Acadsb Short/branched chain specific acyl-CoA dehydrogenase, mitochondrial in Mus musculus [Q9DBL1] (entries 1 to 221 of 442)

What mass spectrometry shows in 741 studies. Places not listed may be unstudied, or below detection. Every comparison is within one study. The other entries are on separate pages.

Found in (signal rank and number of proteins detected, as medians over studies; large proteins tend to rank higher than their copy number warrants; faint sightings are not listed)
gastric epithelial cells	rank 200 of 4400 (1 study)
kidney tubules	rank 290 of 6100 (2 studies, 290 to 300)
submandibular gland	rank 290 of 3900 (1 study)
adipose tissue	rank 450 of 6500 (1 study)
left atrium	rank 410 of 5300 (2 studies, 380 to 440)
right atrium	rank 420 of 5500 (2 studies, 360 to 480)
stomach	rank 500 of 7700 (3 studies, 310 to 1200)
left ventricle	rank 400 of 4700 (6 studies, 300 to 1200)
muscle-tendon junction	rank 350 of 3400 (1 study)
brown adipose tissue	rank 400 of 3800 (12 studies, middle half 320 to 470)
right ventricle	rank 460 of 4800 (4 studies, 320 to 1100)
cancer-associated fibroblasts	rank 500 of 5500 (1 study)
kidney glomerulus	rank 630 of 8800 (1 study)
tendon	rank 410 of 3600 (1 study)
heart left ventricle	rank 360 of 2500 (8 studies, middle half 350 to 460)
cardiomyocytes	rank 320 of 1800 (3 studies, 240 to 390)
subcutaneous adipose tissue	rank 610 of 6200 (2 studies, 460 to 760)
pancreas	rank 650 of 7000 (3 studies, 530 to 660)
heart	rank 450 of 3400 (38 studies, middle half 370 to 550)
orthotopic ovarian tumor	rank 250 of 930 (1 study)
thoracic aorta	rank 550 of 4400 (2 studies, 440 to 660)
kidney	rank 580 of 4800 (28 studies, middle half 490 to 790)
heart infarct border zone	rank 450 of 2900 (1 study)
hepatocytes	rank 510 of 3600 (6 studies, 310 to 1600)
splenic red pulp macrophages	rank 680 of 6400 (1 study)
visceral adipose tissue	rank 750 of 6300 (2 studies, 600 to 890)
circle of Willis	rank 600 of 4000 (1 study)
cultured hippocampal neurons	rank 640 of 4400 (1 study)
diaphragm	rank 770 of 6100 (1 study)
mixed forebrain culture	rank 590 of 3300 (1 study)
lymph node fibroblastic reticular cells	rank 540 of 2800 (1 study)
brain endothelial cells	rank 680 of 4300 (5 studies, 420 to 2000)
lung fibroblasts	rank 890 of 7100 (1 study)
sublingual gland	rank 670 of 3900 (1 study)
late 1-cell embryo	rank 780 of 5200 (2 studies, 660 to 900)
dentate gyrus	rank 750 of 4700 (1 study)
ovary	rank 900 of 6900 (2 studies, 650 to 1200)
cortical cultures	rank 720 of 4200 (1 study)
astrocytes	rank 920 of 6800 (2 studies, 470 to 1400)
late 2-cell embryo	rank 800 of 5200 (2 studies, 740 to 870)
subcutaneous white adipose tissue	rank 870 of 6100 (3 studies, 800 to 990)
gonadal adipose tissue	rank 900 of 6400 (1 study)
primary neurons	rank 1100 of 9200 (1 study)
cortical astrocytes	rank 910 of 6500 (1 study)
pancreatic islets	rank 860 of 5700 (6 studies, 610 to 1600)
EpH4 cells	rank 480 of 1800 (1 study)
MII oocytes	rank 840 of 5200 (3 studies, 780 to 1200)
podocytes	rank 860 of 5500 (2 studies, 640 to 1100)
triceps brachii muscle	rank 530 of 2000 (1 study)
cortical thymic epithelial cells	rank 650 of 2900 (1 study)
liver	rank 810 of 4500 (93 studies, middle half 660 to 1000)
muscle	rank 710 of 3500 (2 studies, 540 to 890)
cortical neurons (Mus musculus with West Nile virus)	rank 850 of 4800 (1 study)
mesangial cells	rank 720 of 3500 (1 study)
rectus femoris muscle	rank 640 of 2700 (1 study)
germinal vesicle oocytes	rank 770 of 3800 (2 studies, 550 to 980)
hippocampal neurons	rank 1100 of 7300 (2 studies, 810 to 1400)
glomerulus	rank 840 of 4200 (5 studies, 420 to 2400)
skeletal muscle fibers	rank 530 of 1700 (2 studies, 260 to 810)
cortical cultures (Mus musculus with Human alphaherpesvirus 1)	rank 840 of 4100 (1 study)
tenocytes	rank 1000 of 6200 (1 study)
spinal cord stem cell cultures	rank 930 of 4900 (1 study)
primary hepatocytes	rank 940 of 4900 (2 studies, 690 to 1200)
quadriceps muscle	rank 750 of 3100 (3 studies, 680 to 1200)
soleus muscle	rank 800 of 3500 (8 studies, middle half 570 to 1000)
forebrain	rank 1200 of 7600 (1 study)
hepatoma cells	rank 1300 of 8600 (1 study)
paw skin	rank 1200 of 6900 (2 studies, 180 to 2100)
cortical neurons	rank 990 of 4900 (9 studies, middle half 810 to 1300)
reprogrammed hepatocytes	rank 890 of 3800 (1 study)
epididymal white adipose tissue	rank 990 of 4800 (5 studies, 610 to 1600)
glomeruli	rank 1400 of 9700 (1 study)
neural stem cells	rank 910 of 4000 (3 studies, 590 to 4800)
gonadal white adipocytes	rank 1300 of 7600 (1 study)
oocytes and preimplantation embryos	rank 750 of 2600 (1 study)
cortico-hippocampal neurons	rank 900 of 3800 (1 study)
liver sinusoidal endothelial cells	rank 1200 of 6500 (1 study)
thalamus	rank 1400 of 8800 (1 study)
GT1-7 cells	rank 930 of 3700 (1 study)
3T3-L1 adipocytes	rank 840 of 3000 (1 study)
bone marrow-derived dendritic cells (Mus musculus with Murine coronavirus)	rank 780 of 2600 (1 study)
lung	rank 1100 of 5000 (21 studies, middle half 930 to 1200)
fibroblasts	rank 1200 of 6400 (2 studies, 1100 to 1400)
alveolar type 2 cells	rank 950 of 3700 (1 study)
cultured microglia	rank 1300 of 7000 (1 study)
Purkinje cells	rank 800 of 2600 (1 study)
4-cell embryo	rank 960 of 3600 (2 studies, 770 to 1100)
suprachiasmatic nucleus	rank 620 of 1500 (1 study)
lacrimal gland	rank 610 of 1500 (1 study)
gastrocnemius muscle	rank 900 of 3100 (6 studies, 580 to 1300)
aorta	rank 870 of 2800 (6 studies, 570 to 1500)
Hoxb8-derived macrophages	rank 1200 of 5100 (2 studies, 1100 to 1200)
skeletal muscle	rank 950 of 3300 (15 studies, middle half 700 to 1200)
inhibitory forebrain neurons	rank 1000 of 3800 (1 study)
pulmonary artery smooth muscle cells	rank 790 of 2200 (1 study)
type II pneumocytes	rank 680 of 1600 (1 study)
tibialis anterior muscle	rank 760 of 2000 (3 studies, 710 to 1100)
prostate	rank 950 of 3100 (2 studies, 920 to 990)
kidney cortex	rank 730 of 1700 (2 studies, 460 to 1000)
neural retina	rank 1400 of 6200 (2 studies)
liver endothelial cells	rank 1200 of 4100 (1 study)
aortic arch	rank 810 of 1900 (2 studies, 760 to 860)
pericytes	rank 1300 of 5000 (1 study)
iKras PDAC cells	rank 1300 of 5100 (1 study)
ventral tegmental area	rank 1100 of 3200 (1 study)
B16-F10 cells	rank 1600 of 7400 (1 study)
kidney (Mus musculus with Mouse kidney parvovirus)	rank 850 of 2100 (1 study)
sperm	rank 1200 of 4200 (3 studies, 850 to 1600)
superior mesenteric artery	rank 920 of 2400 (1 study)
midbrain	rank 1300 of 5100 (1 study)
glomerular endothelial cells	rank 1200 of 4000 (1 study)
sciatic nerve	rank 1500 of 6400 (5 studies, 1300 to 1700)
nucleus pulposus	rank 1300 of 4300 (1 study)
J774A.1 cells	rank 1500 of 5900 (1 study)
LM3 cells	rank 1500 of 5800 (1 study)
extensor digitorum longus muscle	rank 1200 of 3400 (2 studies, 1100 to 1200)
morula	rank 1300 of 4300 (2 studies, 1000 to 1600)
NSC-34 cells	rank 1600 of 6300 (1 study)
microglia	rank 1500 of 5600 (10 studies, middle half 1000 to 2000)
Hoxb8-derived neutrophils	rank 1300 of 3900 (1 study)
kidney medullary cells	rank 1300 of 4200 (1 study)
cornea	rank 690 of 1100 (1 study)
bone marrow-derived dendritic cells	rank 1100 of 2900 (2 studies, 690 to 1500)
dorsal root ganglion	rank 1800 of 7900 (3 studies, 1500 to 2000)
full-grown oocytes	rank 1200 of 3200 (2 studies, 1100 to 1200)
spinal cord neural stem cells	rank 1500 of 5400 (1 study)
mIMCD-3 cells	rank 1500 of 5100 (2 studies, 950 to 2000)
oocytes	rank 1100 of 2800 (6 studies, 840 to 3200)
calvarial osteoblasts	rank 1500 of 4800 (1 study)
C2C12 myotubes	rank 1300 of 3700 (4 studies, 1100 to 1900)
IMG microglial cells	rank 1900 of 7700 (2 studies, 1700 to 2000)
skin fibroblasts	rank 1600 of 5400 (1 study)
B16 cells	rank 1600 of 5600 (1 study)
cardiac endothelial cells	rank 1000 of 2100 (1 study)
trachea	rank 790 of 1300 (1 study)
embryonic fibroblasts	rank 1800 of 6400 (19 studies, middle half 1500 to 2200)
back skin	rank 1300 of 3600 (1 study)
bone marrow-derived macrophages	rank 1500 of 4300 (12 studies, middle half 1000 to 2000)
BMA3.1A7 cells	rank 1700 of 5500 (1 study)
hypothalamus	rank 1600 of 5000 (8 studies, middle half 1400 to 1700)
liver-recruited macrophages	rank 1500 of 4600 (1 study)
cerebellum	rank 1700 of 5500 (9 studies, middle half 1300 to 2200)
Y1 cells	rank 1300 of 3400 (1 study)
forebrain excitatory neurons	rank 1600 of 4700 (1 study)
NIH-3T3 cells	rank 1700 of 5300 (6 studies, 1200 to 2300)
monocytic MDSCs	rank 990 of 1900 (1 study)
cochlea	rank 830 of 1300 (1 study)
macrophages	rank 1700 of 5500 (2 studies, 800 to 2700)
pancreatic epithelial cells	rank 1700 of 5400 (1 study)
testis	rank 1800 of 5500 (8 studies, middle half 1300 to 1800)
N9 microglia	rank 1900 of 6300 (1 study)
hippocampal slice culture	rank 1000 of 1800 (1 study)
bEnd.3 cells	rank 1700 of 5300 (2 studies, 1600 to 1900)
1-cell embryo	rank 1100 of 2000 (2 studies, 1000 to 1100)
cerebral cortex	rank 1800 of 5600 (12 studies, middle half 1700 to 2700)
spinal cord macrophages	rank 2200 of 8400 (1 study)
aortic root	rank 1200 of 2400 (1 study)
lung tumor	rank 1700 of 5000 (2 studies, 1000 to 2400)
corpus callosum	rank 1700 of 5100 (2 studies, 1300 to 2100)
brain	rank 1700 of 5000 (40 studies, middle half 1400 to 2000)
retina	rank 1600 of 4500 (12 studies, middle half 1300 to 1900)
RAW264.7 cells	rank 1800 of 5100 (4 studies, 1200 to 2600)
hippocampus	rank 1700 of 4700 (34 studies, middle half 1400 to 2100)
2-cell embryo	rank 950 of 1500 (1 study)
prefrontal cortex	rank 1900 of 5600 (4 studies, 1300 to 2100)
thymus	rank 2200 of 7800 (3 studies, 2100 to 3500)
muscle stem cells	rank 1900 of 5900 (2 studies, 1200 to 2700)
blood myeloid cells	rank 2000 of 6000 (1 study)
LLC cells	rank 1900 of 5500 (1 study)
distal colon	rank 2000 of 6000 (1 study)
MIN6 cells	rank 1900 of 5600 (2 studies, 1200 to 2600)
preosteoclasts	rank 1900 of 5600 (1 study)
colon	rank 1600 of 3900 (9 studies, middle half 1200 to 2400)
proximal colon	rank 2000 of 5900 (1 study)
AML12 cells	rank 1700 of 4100 (3 studies, 1300 to 2500)
nucleus accumbens	rank 1900 of 5400 (1 study)
small intestine	rank 2000 of 6000 (2 studies, 1800 to 2200)
MEF cells	rank 1900 of 5100 (1 study)
cardiac outflow tract	rank 2100 of 6200 (1 study)
metaphase II oocytes	rank 1100 of 1600 (1 study)
MH22a cells	rank 2100 of 6300 (1 study)
peritoneal macrophages	rank 2200 of 6800 (1 study)
BV-2 cells	rank 2300 of 7100 (2 studies, 1600 to 3000)
large intestine	rank 2400 of 7300 (1 study)
embryonic cerebral cortex	rank 2200 of 6200 (2 studies, 2000 to 2300)
embryo	rank 2000 of 5400 (2 studies, 840 to 3200)
cecum	rank 1800 of 4200 (1 study)
hematopoietic progenitor cells	rank 2300 of 6600 (1 study)
frontal cortex	rank 2100 of 5400 (2 studies, 1500 to 2700)
cortex	rank 2100 of 5400 (2 studies, 1700 to 2600)
jejunum	rank 2400 of 6700 (2 studies, 2000 to 2700)
C2C12 cells	rank 2300 of 6100 (2 studies, 1800 to 2800)
cerebral microvessels	rank 1400 of 2300 (1 study)
striatum	rank 2200 of 5700 (7 studies, 1700 to 2800)
granulosa cells	rank 1700 of 3200 (1 study)
olfactory bulb	rank 1800 of 3600 (3 studies, 1200 to 3000)
mini-oocytes	rank 2300 of 6000 (1 study)
lymph node T cells	rank 2500 of 7000 (1 study)
intestinal organoids	rank 2000 of 4600 (3 studies, 1500 to 2200)
intestinal epithelial cells	rank 2600 of 7300 (1 study)
lens	rank 1700 of 3100 (2 studies, 1600 to 1800)
CD4+ T cells	rank 2600 of 7100 (6 studies, 1800 to 4100)
small cell lung cancer cells	rank 2300 of 5700 (1 study)
forepaw	rank 1800 of 3500 (1 study)
neuroblastoma tumor	rank 2800 of 8200 (2 studies, 2400 to 3200)
immortalized bone marrow-derived macrophages	rank 2000 of 4400 (5 studies, 1700 to 2900)
colon (Mus musculus with Citrobacter rodentium)	rank 2100 of 4700 (1 study)
embryo head	rank 2700 of 7400 (1 study)
Paneth cells (Mus musculus with Salmonella enterica)	rank 2100 of 4600 (1 study)
blood basophils	rank 1900 of 3700 (1 study)
blastocyst	rank 2100 of 4400 (3 studies, 1400 to 2900)
Paneth cells	rank 2100 of 4600 (1 study)
lung neutrophils	rank 2000 of 4000 (2 studies, 1900 to 2100)
T cells	rank 2500 of 6100 (3 studies, 1800 to 4900)
bone marrow-derived macrophages (Mus musculus with Mycobacterium avium)	rank 1500 of 2100 (1 study)
small intestine epithelium	rank 2100 of 4200 (2 studies, 1800 to 2300)
ileum	rank 2500 of 6100 (1 study)
gastruloids	rank 2300 of 5000 (1 study)
intestine	rank 2800 of 7600 (3 studies, 2500 to 4400)
γδT17 cells	rank 2500 of 6100 (1 study)
colon epithelium (Mus musculus with Citrobacter rodentium)	rank 2600 of 6300 (1 study)